## A0A3Q1LQ52 – SEA domain-containing protein, Bos taurus

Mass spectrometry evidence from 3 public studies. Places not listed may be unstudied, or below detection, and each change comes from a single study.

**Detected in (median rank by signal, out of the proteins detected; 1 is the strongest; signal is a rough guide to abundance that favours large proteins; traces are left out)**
sour cream (microbial community with Bos taurus)	rank 250 of 400 (1 study)
yogurt (microbial community with Bos taurus)	rank 400 of 580 (1 study)

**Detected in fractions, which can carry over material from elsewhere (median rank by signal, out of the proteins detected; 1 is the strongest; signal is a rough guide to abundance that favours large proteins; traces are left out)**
uterine fluid, extracellular vesicles	rank 180 of 1200 (1 study)
infant formula, extracellular vesicles	rank 130 of 480 (1 study)